== Secretagogin (SCGN), Sus scrofa ==

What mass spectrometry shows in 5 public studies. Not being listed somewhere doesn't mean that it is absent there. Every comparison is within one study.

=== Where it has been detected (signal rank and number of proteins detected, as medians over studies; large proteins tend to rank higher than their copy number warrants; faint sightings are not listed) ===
- breast	#370 of 2200 (1 study)
- pancreas	#1200 of 6500 (2 studies, 1100 to 1200)
- vocal fold	#1100 of 1600 (1 study)
- stomach pylorus	#2000 of 3000 (1 study)